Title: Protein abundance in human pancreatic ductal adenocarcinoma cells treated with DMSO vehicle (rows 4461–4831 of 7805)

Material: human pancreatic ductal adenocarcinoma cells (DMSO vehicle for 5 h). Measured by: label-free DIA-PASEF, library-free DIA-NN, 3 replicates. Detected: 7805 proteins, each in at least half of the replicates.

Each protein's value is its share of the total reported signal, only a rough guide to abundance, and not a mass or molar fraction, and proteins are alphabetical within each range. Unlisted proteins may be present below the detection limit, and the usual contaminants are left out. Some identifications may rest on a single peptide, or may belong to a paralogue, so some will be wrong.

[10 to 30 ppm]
Mitochondrial potassium channel ATP-binding subunit (ABCB8) [Q9NUT2]; ATP-binding cassette sub-family F member 3 (ABCF3) [Q9NUQ8]; Tyrosine-protein kinase ABL2 (ABL2) [P42684]; Peroxisomal acyl-coenzyme A oxidase 3 (ACOX3) [O15254]; 2-aminoethanethiol dioxygenase (ADO) [Q96SZ5]; Zinc finger protein AEBP2 (AEBP2) [Q6ZN18]; Glycogen debranching enzyme (AGL) [P35573]; A-kinase anchor protein 13 (AKAP13) [Q12802]; A-kinase anchor protein 17A (AKAP17A) [Q02040]; UDP-N-acetylglucosamine transferase subunit ALG13 (ALG13) [Q9NP73]; Alsin (ALS2) [Q96Q42].
Archaemetzincin-2 (AMZ2) [Q86W34]; Protein angel homolog 2 (ANGEL2) [Q5VTE6]; Anillin (ANLN) [Q9NQW6]; Anoctamin-6 (ANO6) [Q4KMQ2]; AP-4 complex subunit epsilon-1 (AP4E1) [Q9UPM8]; Amyloid-beta A4 precursor protein-binding family A member 3 (APBA3) [O96018]; Rho guanine nucleotide exchange factor 40 (ARHGEF40) [Q8TER5]; ADP-ribosylation factor-like protein 13B (ARL13B) [Q3SXY8]; ADP-ribosylation factor-like protein 5B (ARL5B) [Q96KC2]; ADP-ribosylation factor-like protein 8A (ARL8A) [Q96BM9]; Arsenite methyltransferase (AS3MT) [Q9HBK9].
Aspartate beta-hydroxylase domain-containing protein 1 (ASPHD1) [Q5U4P2]; Arginyl-tRNA--protein transferase 1 (ATE1) [O95260]; Cyclic AMP-dependent transcription factor ATF-2 (ATF2) [P15336]; Activating transcription factor 7-interacting protein 1 (ATF7IP) [Q6VMQ6]; Phospholipid-transporting ATPase IG (ATP11C) [Q8NB49]; V-type proton ATPase subunit D (ATP6V1D) [Q9Y5K8]; Aurora kinase B (AURKB) [Q96GD4]; Axonemal dynein light chain domain-containing protein 1 (AXDND1) [Q5T1B0]; Tyrosine-protein kinase receptor UFO (AXL) [P30530]; Beta-1,4-galactosyltransferase 5 (B4GALT5) [O43286]; BLOC-1-related complex subunit 6 (BORCS6) [Q96GS4].
Bromodomain-containing protein 2 (BRD2) [P25440]; Protein Njmu-R1 (C17orf75) [Q9HAS0]; Peripheral plasma membrane protein CASK (CASK) [O14936]; Caspase-4 (CASP4) [P49662]; Caspase-7 (CASP7) [P55210]; Caveolin-1 (CAV1) [Q03135]; Coiled-coil domain-containing protein 91 (CCDC91) [Q7Z6B0]; Cyclin-A2 (CCNA2) [P20248]; G2/mitotic-specific cyclin-B1 (CCNB1) [P14635]; Cyclin-C (CCNC) [P24863]; Cyclin-T1 (CCNT1) [O60563].
Membrane cofactor protein (CD46) [P15529]; Borealin (CDCA8) [Q53HL2]; Cyclin-dependent kinase 13 (CDK13) [Q14004]; Cyclin-dependent kinase 4 (CDK4) [P11802]; CDKN2A-interacting protein (CDKN2AIP) [Q9NXV6]; Centrosomal protein of 76 kDa (CEP76) [Q8TAP6]; Ceramide synthase 6 (CERS6) [Q6ZMG9]; Cocaine esterase (CES2) [O00748]; Cilia- and flagella-associated protein 298 (CFAP298) [P57076]; Chromatin accessibility complex protein 1 (CHRAC1) [Q9NRG0]; Inhibitor of nuclear factor kappa-B kinase subunit alpha (CHUK) [O15111].
Ceroid-lipofuscinosis neuronal protein 6 (CLN6) [Q9NWW5]; Clusterin (CLU) [P10909]; Citramalyl-CoA lyase, mitochondrial (CLYBL) [Q8N0X4]; Cap-specific mRNA (nucleoside-2'-O-)-methyltransferase 2 (CMTR2) [Q8IYT2]; CCR4-NOT transcription complex subunit 11 (CNOT11) [Q9UKZ1]; CCR4-NOT transcription complex subunit 4 (CNOT4) [O95628]; CCR4-NOT transcription complex subunit 8 (CNOT8) [Q9UFF9]; Cytochrome c oxidase assembly factor 1 homolog (COA1) [Q9GZY4]; Cytochrome c oxidase assembly factor 7 (COA7) [Q96BR5]; COMM domain-containing protein 5 (COMMD5) [Q9GZQ3]; Coronin-2A (CORO2A) [Q92828].
Cleavage and polyadenylation specificity factor subunit 4 (CPSF4) [O95639]; Protein cramped-like (CRAMP1) [Q96RY5]; CREB/ATF bZIP transcription factor (CREBZF) [Q9NS37]; Cytokine receptor-like factor 3 (CRLF3) [Q8IUI8]; Di-N-acetylchitobiase (CTBS) [Q01459]; CTTNBP2 N-terminal-like protein (CTTNBP2NL) [Q9P2B4]; Cytochrome P450 27C1 (CYP27C1) [Q4G0S4]; Dystroglycan 1 (DAG1) [Q14118]; mRNA-decapping enzyme 1B (DCP1B) [Q8IZD4]; Discoidin domain-containing receptor 2 (DDR2) [Q16832]; DENN domain-containing protein 11 (DENND11) [A4D1U4].
Desumoylating isopeptidase 1 (DESI1) [Q6ICB0]; Probable ATP-dependent RNA helicase DHX35 (DHX35) [Q9H5Z1]; Disks large-associated protein 4 (DLGAP4) [Q9Y2H0]; Delta and Notch-like epidermal growth factor-related receptor (DNER) [Q8NFT8]; Deoxynucleotidyltransferase terminal-interacting protein 1 (DNTTIP1) [Q9H147]; Dedicator of cytokinesis protein 5 (DOCK5) [Q9H7D0]; Protein DOP1B (DOP1B) [Q9Y3R5]; Zinc finger protein ubi-d4 (DPF2) [Q92785]; Diphthine methyl ester synthase (DPH5) [Q9H2P9]; Protein C-mannosyl-transferase DPY19L1 (DPY19L1) [Q2PZI1]; E3 ubiquitin-protein ligase DTX3L (DTX3L) [Q8TDB6].
EEF1A lysine methyltransferase 2 (EEF1AKMT2) [Q5JPI9]; Histone-lysine N-methyltransferase EHMT2 (EHMT2) [Q96KQ7]; eIF-2-alpha kinase GCN2 (EIF2AK4) [Q9P2K8]; EARP and GARP complex-interacting protein 1 (EIPR1) [Q53HC9]; Protein ELFN1 (ELFN1) [P0C7U0]; Very long chain fatty acid elongase 1 (ELOVL1) [Q9BW60]; Eomesodermin homolog (EOMES) [O95936]; Band 4.1-like protein 5 (EPB41L5) [Q9HCM4]; DNA repair endonuclease XPF (ERCC4) [Q92889]; ERI1 exoribonuclease 3 (ERI3) [O43414]; Exocyst complex component 6 (EXOC6) [Q8TAG9].
Exocyst complex component 6B (EXOC6B) [Q9Y2D4]; Histone-lysine N-methyltransferase EZH2 (EZH2) [Q15910]; Acyl-CoA (8-3)-desaturase (FADS1) [O60427]; Fas apoptotic inhibitory molecule 1 (FAIM) [Q9NVQ4]; Protein FAM133B (FAM133B) [Q5BKY9]; Protein FAM8A1 (FAM8A1) [Q9UBU6]; Protein FAM91A1 (FAM91A1) [Q658Y4]; FERM, ARHGEF and pleckstrin domain-containing protein 2 (FARP2) [O94887]; Probable fibrosin-1 (FBRS) [Q9HAH7]; F-box only protein 28 (FBXO28) [Q9NVF7]; F-box only protein 3 (FBXO3) [Q9UK99].
F-box/WD repeat-containing protein 11 (FBXW11) [Q9UKB1]; F-BAR domain only protein 2 (FCHO2) [Q0JRZ9]; Fibroblast growth factor 2 (FGF2) [P09038]; Formin-like protein 1 (FMNL1) [O95466]; Formin-binding protein 1-like (FNBP1L) [Q5T0N5]; Fos-related antigen 1 (FOSL1) [P15407]; Fos-related antigen 2 (FOSL2) [P15408]; FERM domain-containing protein 6 (FRMD6) [Q96NE9]; Polypeptide N-acetylgalactosaminyltransferase 1 (GALNT1) [Q10472]; Gem-associated protein 8 (GEMIN8) [Q9NWZ8]; Geranylgeranyl pyrophosphate synthase (GGPS1) [O95749].
Golgin subfamily A member 1 (GOLGA1) [Q92805]; G patch domain-containing protein 1 (GPATCH1) [Q9BRR8]; G patch domain-containing protein 8 (GPATCH8) [Q9UKJ3]; GPN-loop GTPase 1 (GPN1) [Q9HCN4]; Protein GPR107 (GPR107) [Q5VW38]; 5-taurinomethyluridine-[tRNA] synthase subunit GTPB3, mitochondrial (GTPBP3) [Q969Y2]; HAUS augmin-like complex subunit 4 (HAUS4) [Q9H6D7]; HAUS augmin-like complex subunit 8 (HAUS8) [Q9BT25]; Hepatoma-derived growth factor-related protein 3 (HDGFL3) [Q9Y3E1]; HEAT repeat-containing protein 5B (HEATR5B) [Q9P2D3]; Protein Hikeshi (HIKESHI) [Q53FT3].
Adenosine 5'-monophosphoramidase HINT3 (HINT3) [Q9NQE9]; Biotin--protein ligase (HLCS) [P50747]; Helicase-like transcription factor (HLTF) [Q14527]; Heat shock 70 kDa protein 12A (HSPA12A) [O43301]; Isoamyl acetate-hydrolyzing esterase 1 homolog (IAH1) [Q2TAA2]; Intraflagellar transport protein 74 homolog (IFT74) [Q96LB3]; Interleukin-13 receptor subunit alpha-1 (IL13RA1) [P78552]; Mitochondrial inner membrane protease subunit 2 (IMMP2L) [Q96T52]; Inner centromere protein (INCENP) [Q9NQS7]; Chromatin-remodeling ATPase INO80 (INO80) [Q9ULG1]; Inositol polyphosphate 1-phosphatase (INPP1) [P49441].
Insulin receptor (INSR) [P06213]; Insulin receptor substrate 4 (IRS4) [O14654]; Interferon-stimulated gene 20 kDa protein (ISG20) [Q96AZ6]; Isochorismatase domain-containing protein 2 (ISOC2) [Q96AB3]; Influenza virus NS1A-binding protein (IVNS1ABP) [Q9Y6Y0]; Junctional adhesion molecule C (JAM3) [Q9BX67]; Jupiter microtubule associated homolog 2 (JPT2) [Q9H910]; Protein JTB (JTB) [O76095]; Junction plakoglobin (JUP) [P14923]; KN motif and ankyrin repeat domain-containing protein 2 (KANK2) [Q63ZY3]; E3 ubiquitin-protein ligase KCMF1 (KCMF1) [Q9P0J7].
Lysine-specific demethylase 5B (KDM5B) [Q9UGL1]; Lysine-specific demethylase 5C (KDM5C) [P41229]; Kinesin-like protein KIF14 (KIF14) [Q15058]; Kinesin-like protein KIF15 (KIF15) [Q9NS87]; Kelch-like protein 26 (KLHL26) [Q53HC5]; Kinetochore-associated protein 1 (KNTC1) [P50748]; KICSTOR complex protein kaptin (KPTN) [Q9Y664]; Trans-3-hydroxy-L-proline dehydratase (L3HYPDH) [Q96EM0]; Lethal(3)malignant brain tumor-like protein 2 (L3MBTL2) [Q969R5]; Inner nuclear membrane protein Man1 (LEMD3) [Q9Y2U8]; Leukocyte receptor cluster member 9 (LENG9) [Q96B70].
LIM domain-containing protein 1 (LIMD1) [Q9UGP4]; Protein lin-37 homolog (LIN37) [Q96GY3]; Lipase maturation factor 2 (LMF2) [Q9BU23]; Phosphatidate phosphatase LPIN3 (LPIN3) [Q9BQK8]; Leucine-rich repeat serine/threonine-protein kinase 1 (LRRK1) [Q38SD2]; Leucine-zipper-like transcriptional regulator 1 (LZTR1) [Q8N653]; m-AAA protease-interacting protein 1, mitochondrial (MAIP1) [Q8WWC4]; Lysosomal alpha-mannosidase (MAN2B1) [O00754]; Dual specificity mitogen-activated protein kinase kinase 4 (MAP2K4) [P45985]; Mitogen-activated protein kinase kinase kinase 20 (MAP3K20) [Q9NYL2]; Mitogen-activated protein kinase kinase kinase 4 (MAP3K4) [Q9Y6R4].
MAP kinase-activated protein kinase 2 (MAPKAPK2) [P49137]; MAP kinase-activated protein kinase 3 (MAPKAPK3) [Q16644]; Protein max (MAX) [P61244]; Mitochondrial fission factor (MFF) [Q9GZY8]; Alpha-1,3-mannosyl-glycoprotein 2-beta-N-acetylglucosaminyltransferase (MGAT1) [P26572]; Alpha-1,6-mannosylglycoprotein 6-beta-N-acetylglucosaminyltransferase A (MGAT5) [Q09328]; Multiple inositol polyphosphate phosphatase 1 (MINPP1) [Q9UNW1]; Mitotic interactor and substrate of PLK1 (MISP) [Q8IVT2]; MIT domain-containing protein 1 (MITD1) [Q8WV92]; Adenylyltransferase and sulfurtransferase MOCS3 (MOCS3) [O95396]; Large ribosomal subunit protein uL10m (MRPL10) [Q7Z7H8].
Large ribosomal subunit protein mL40 (MRPL40) [Q9NQ50]; Large ribosomal subunit protein mL42 (MRPL42) [Q9Y6G3]; 5-formyltetrahydrofolate cyclo-ligase (MTHFS) [P49914]; Myotubularin-related protein 12 (MTMR12) [Q9C0I1]; Phosphatidylinositol-3,5-bisphosphate 3-phosphatase MTMR2 (MTMR2) [Q13614]; Mevalonate kinase (MVK) [Q03426]; Unconventional myosin-Va (MYO5A) [Q9Y4I1]; Neuron navigator 1 (NAV1) [Q8NEY1]; Neurobeachin-like protein 2 (NBEAL2) [Q6ZNJ1]; Condensin-2 complex subunit D3 (NCAPD3) [P42695]; Complex I intermediate-associated protein 30, mitochondrial (NDUFAF1) [Q9Y375].
Arginine-hydroxylase NDUFAF5, mitochondrial (NDUFAF5) [Q5TEU4]; NADH dehydrogenase [ubiquinone] 1 beta subcomplex subunit 5, mitochondrial (NDUFB5) [O43674]; NADH dehydrogenase [ubiquinone] 1 beta subcomplex subunit 9 (NDUFB9) [Q9Y6M9]; Nectin-3 (NECTIN3) [Q9NQS3]; Sialidase-1 (NEU1) [Q99519]; NF-kappa-B inhibitor alpha (NFKBIA) [P25963]; Uncharacterized protein NKAPD1 (NKAPD1) [Q6ZUT1]; Nuclear receptor subfamily 2 group F member 6 (NR2F6) [P10588]; Nuclear receptor-binding protein 2 (NRBP2) [Q9NSY0]; Protein FAN (NSMAF) [Q92636]; ADP-ribose glycohydrolase OARD1 (OARD1) [Q9Y530].
Obscurin-like protein 1 (OBSL1) [O75147]; Beta-parvin (PARVB) [Q9HBI1]; p53 and DNA damage-regulated protein 1 (PDRG1) [Q9NUG6]; 6-phosphofructo-2-kinase/fructose-2,6-bisphosphatase 2 (PFKFB2) [O60825]; CDP-diacylglycerol--glycerol-3-phosphate 3-phosphatidyltransferase, mitochondrial (PGS1) [Q32NB8]; PHD finger protein 19 (PHF19) [Q5T6S3]; Histone lysine demethylase PHF8 (PHF8) [Q9UPP1]; Phosphorylase b kinase gamma catalytic chain, liver/testis isoform (PHKG2) [P15735]; 14 kDa phosphohistidine phosphatase (PHPT1) [Q9NRX4]; Phytanoyl-CoA dioxygenase, peroxisomal (PHYH) [O14832]; Phosphatidylinositol 4-kinase type 2-beta (PI4K2B) [Q8TCG2].
E3 SUMO-protein ligase PIAS2 (PIAS2) [O75928]; Piezo-type mechanosensitive ion channel component 1 (PIEZO1) [Q92508]; Phosphatidylinositol 3-kinase regulatory subunit beta (PIK3R2) [O00459]; Type 1 phosphatidylinositol 4,5-bisphosphate 4-phosphatase (PIP4P1) [Q86T03]; Pirin (PIR) [O00625]; 1-phosphatidylinositol 4,5-bisphosphate phosphodiesterase gamma-2 (PLCG2) [P16885]; Polyisoprenoid diphosphate/phosphate phosphohydrolase PLPP6 (PLPP6) [Q8IY26]; Polyamine-modulated factor 1 (PMF1) [Q6P1K2]; Centrosomal protein POC5 (POC5) [Q8NA72]; GDP-fucose protein O-fucosyltransferase 2 (POFUT2) [Q9Y2G5]; Protein O-glucosyltransferase 1 (POGLUT1) [Q8NBL1].
POU domain, class 2, transcription factor 1 (POU2F1) [P14859]; Liprin-beta-1 (PPFIBP1) [Q86W92]; Protein phosphatase 1A (PPM1A) [P35813]; Protein phosphatase 1 regulatory subunit 21 (PPP1R21) [Q6ZMI0]; Inactive tyrosine-protein kinase PRAG1 (PRAG1) [Q86YV5]; Protein regulator of cytokinesis 1 (PRC1) [O43663]; DNA primase small subunit (PRIM1) [P49642]; Protein kinase C zeta type (PRKCZ) [Q05513]; Serine/threonine-protein kinase D2 (PRKD2) [Q9BZL6]; Presenilin-1 (PSEN1) [P49768]; Peptidyl-tRNA hydrolase (PTRH1) [Q86Y79].
tRNA pseudouridine(38/39) synthase (PUS3) [Q9BZE2]; R3H domain-containing protein 1 (R3HDM1) [Q15032]; R3H domain-containing protein 2 (R3HDM2) [Q9Y2K5]; Rab11 family-interacting protein 2 (RAB11FIP2) [Q7L804]; Ras-related protein Rab-1A (RAB1A) [P62820]; Ras-related protein Rab-24 (RAB24) [Q969Q5]; Geranylgeranyl transferase type-2 subunit beta (RABGGTB) [P53611]; Ral GTPase-activating protein subunit beta (RALGAPB) [Q86X10]; Rap guanine nucleotide exchange factor 6 (RAPGEF6) [Q8TEU7]; Ras association domain-containing protein 2 (RASSF2) [P50749]; Putative RNA-binding protein 15B (RBM15B) [Q8NDT2].
RNA-binding motif, single-stranded-interacting protein 2 (RBMS2) [Q15434]; Reticulophagy regulator 2 (RETREG2) [Q8NC44]; Man(5)GlcNAc(2)-PP-dolichol translocation protein RFT1 (RFT1) [Q96AA3]; Rho-related GTP-binding protein RhoF (RHOF) [Q9HBH0]; RILP-like protein 1 (RILPL1) [Q5EBL4]; RAB7A-interacting MON1-CCZ1 complex subunit 1 (RIMOC1) [A6NDU8]; RAD50-interacting protein 1 (RINT1) [Q6NUQ1]; Receptor-interacting serine/threonine-protein kinase 1 (RIPK1) [Q13546]; E3 ubiquitin-protein ligase RNF187 (RNF187) [Q5TA31]; RING finger protein 214 (RNF214) [Q8ND24]; Ribosomal protein S6 kinase beta-2 (RPS6KB2) [Q9UBS0].
Mitochondrial mRNA pseudouridine synthase RPUSD3 (RPUSD3) [Q6P087]; Lysine-specific demethylase 9 (RSBN1) [Q5VWQ0]; Lysine-specific demethylase RSBN1L (RSBN1L) [Q6PCB5]; AP-4 complex accessory subunit RUSC1 (RUSC1) [Q9BVN2]; RING1 and YY1-binding protein (RYBP) [Q8N488]; Thialysine N-epsilon-acetyltransferase (SAT2) [Q96F10]; DNA-binding protein SATB2 (SATB2) [Q9UPW6]; Sec1 family domain-containing protein 2 (SCFD2) [Q8WU76]; Secernin-2 (SCRN2) [Q96FV2]; Syndecan-1 (SDC1) [P18827]; Succinate dehydrogenase assembly factor 3, mitochondrial (SDHAF3) [Q9NRP4].
Succinate dehydrogenase cytochrome b560 subunit, mitochondrial (SDHC) [Q99643]; Signal peptidase complex catalytic subunit SEC11C (SEC11C) [Q9BY50]; Protein transport protein Sec24D (SEC24D) [O94855]; Selenoprotein N (SELENON) [Q9NZV5]; Histone-lysine N-methyltransferase SETMAR (SETMAR) [Q53H47]; SAGA-associated factor 29 (SGF29) [Q96ES7]; Endophilin-B1 (SH3GLB1) [Q9Y371]; SH3 and PX domain-containing protein 2B (SH3PXD2B) [A1X283]; Serine/threonine-protein kinase SIK3 (SIK3) [Q9Y2K2]; NAD-dependent protein deacylase sirtuin-6 (SIRT6) [Q8N6T7]; Natural resistance-associated macrophage protein 2 (SLC11A2) [P49281].
Peroxisomal membrane protein PMP34 (SLC25A17) [O43808]; Solute carrier family 38 member 10 (SLC38A10) [Q9HBR0]; Choline transporter-like protein 1 (SLC44A1) [Q8WWI5]; Electroneutral sodium bicarbonate exchanger 1 (SLC4A8) [Q2Y0W8]; Stromal membrane-associated protein 1 (SMAP1) [Q8IYB5]; SWI/SNF-related matrix-associated actin-dependent regulator of chromatin subfamily A-like protein 1 (SMARCAL1) [Q9NZC9]; SWI/SNF-related matrix-associated actin-dependent regulator of chromatin subfamily D member 1 (SMARCD1) [Q96GM5]; Nonsense-mediated mRNA decay factor SMG5 (SMG5) [Q9UPR3]; E3 ubiquitin-protein ligase SMURF1 (SMURF1) [Q9HCE7]; Sorting nexin-21 (SNX21) [Q969T3]; Sorting nexin-30 (SNX30) [Q5VWJ9].
Sorting nexin-7 (SNX7) [Q9UNH6]; Kinetochore protein Spc24 (SPC24) [Q8NBT2]; S1 RNA-binding domain-containing protein 1 (SRBD1) [Q8N5C6]; Serum response factor (SRF) [P11831]; STAM-binding protein (STAMBP) [O95630]; STARD3 N-terminal-like protein (STARD3NL) [O95772]; Receptor for retinol uptake STRA6 (STRA6) [Q9BX79]; Sin3 histone deacetylase corepressor complex component SDS3 (SUDS3) [Q9H7L9]; SUN domain-containing protein 2 (SUN2) [Q9UH99]; Transcription elongation factor SPT4 (SUPT4H1) [P63272]; Synaptogyrin-3 (SYNGR3) [O43761].
Transforming acidic coiled-coil-containing protein 1 (TACC1) [O75410]; TBC1 domain family member 24 (TBC1D24) [Q9ULP9]; Tectonic-3 (TCTN3) [Q6NUS6]; Poly(A) RNA polymerase GLD2 (TENT2) [Q6PIY7]; 52 kDa repressor of the inhibitor of the protein kinase (THAP12) [O43422]; Thrombospondin-3 (THBS3) [P49746]; Cytotoxic granule associated RNA binding protein TIA1 (TIA1) [P31483]; Mitochondrial import inner membrane translocase subunit Tim17-A (TIMM17A) [Q99595]; Translation machinery-associated protein 16 (TMA16) [Q96EY4]; Transmembrane emp24 domain-containing protein 1 (TMED1) [Q13445]; Complex I assembly factor TMEM126B, mitochondrial (TMEM126B) [Q8IUX1].
Transmembrane protein 179B (TMEM179B) [Q7Z7N9]; Transmembrane protein 209 (TMEM209) [Q96SK2]; Transmembrane protein 230 (TMEM230) [Q96A57]; Membralin (TMEM259) [Q4ZIN3]; Transmembrane protein 41B (TMEM41B) [Q5BJD5]; TATA element modulatory factor (TMF1) [P82094]; Transmembrane protein with metallophosphoesterase domain (TMPPE) [Q6ZT21]; Thymosin beta-4 (TMSB4X) [P62328]; Transmembrane and ubiquitin-like domain-containing protein 1 (TMUB1) [Q9BVT8]; Tumor necrosis factor receptor superfamily member 10A (TNFRSF10A) [O00220]; Mitochondrial import receptor subunit TOM20 homolog (TOMM20) [Q15388].
Tumor protein p53-inducible protein 11 (TP53I11) [O14683]; TNF receptor-associated factor 2 (TRAF2) [Q12933]; Trafficking protein particle complex subunit 10 (TRAPPC10) [P48553]; Trafficking protein particle complex subunit 12 (TRAPPC12) [Q8WVT3]; Trafficking protein particle complex subunit 9 (TRAPPC9) [Q96Q05]; Tribbles homolog 3 (TRIB3) [Q96RU7]; Zinc finger protein RFP (TRIM27) [P14373]; Thyroid receptor-interacting protein 6 (TRIP6) [Q15654]; Pseudouridylate synthase TRUB2, mitochondrial (TRUB2) [O95900]; TSC22 domain family protein 2 (TSC22D2) [O75157]; Testis-specific Y-encoded-like protein 1 (TSPYL1) [Q9H0U9].
Tetratricopeptide repeat protein 17 (TTC17) [Q96AE7]; Tetratricopeptide repeat protein 27 (TTC27) [Q6P3X3]; Tetratricopeptide repeat protein 38 (TTC38) [Q5R3I4]; Tetratricopeptide repeat protein 9C (TTC9C) [Q8N5M4]; Twinkle mtDNA helicase (TWNK) [Q96RR1]; Thioredoxin-like protein 4A (TXNL4A) [P83876]; S-adenosyl-L-methionine-dependent tRNA 4-demethylwyosine synthase TYW1 (TYW1) [Q9NV66]; Ubiquitin-associated protein 1 (UBAP1) [Q9NZ09]; Protein unc-119 homolog B (UNC119B) [A6NIH7]; Up-regulator of cell proliferation (URGCP) [Q8TCY9]; Ubiquitin carboxyl-terminal hydrolase 42 (USP42) [Q9H9J4].
Probable U3 small nucleolar RNA-associated protein 11 (UTP11) [Q9Y3A2]; Protein VAC14 homolog (VAC14) [Q08AM6]; Vesicle-associated membrane protein 5 (VAMP5) [O95183]; Valine--tRNA ligase, mitochondrial (VARS2) [Q5ST30]; Vacuolar protein sorting-associated protein 33A (VPS33A) [Q96AX1]; Serine/threonine-protein kinase VRK2 (VRK2) [Q86Y07]; Actin-binding protein WASF1 (WASF1) [Q92558]; WD repeat domain phosphoinositide-interacting protein 4 (WDR45) [Q9Y484]; DNA repair protein complementing XP-A cells (XPA) [P23025]; Probable splicing factor YJU2B (YJU2B) [P13994]; Transcription factor YY2 (YY2) [O15391].
Protein archease (ZBTB8OS) [Q8IWT0]; rRNA N(6)-adenosine-methyltransferase ZCCHC4 (ZCCHC4) [Q9H5U6]; Palmitoyltransferase ZDHHC17 (ZDHHC17) [Q8IUH5]; Zinc fingers and homeoboxes protein 3 (ZHX3) [Q9H4I2]; Zinc finger matrin-type protein 5 (ZMAT5) [Q9UDW3]; Zinc finger MYM-type protein 3 (ZMYM3) [Q14202]; Zinc finger protein 3 (ZNF3) [P17036]; Zinc finger protein 428 (ZNF428) [Q96B54].